Gallus gallus PSME4 (Proteasome activator subunit 4)

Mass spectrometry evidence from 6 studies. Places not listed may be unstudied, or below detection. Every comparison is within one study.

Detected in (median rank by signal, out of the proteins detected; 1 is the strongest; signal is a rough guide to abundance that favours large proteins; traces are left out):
- liver | #68 of 5300 (1 study)
- DT40 cells | #1800 of 5100 (2 studies, 1300 to 2300)
- midbrain | #2000 of 5800 (1 study)
- brain | #4000 of 6300 (1 study)
- chondrogenic micromass culture | #4000 of 5900 (1 study)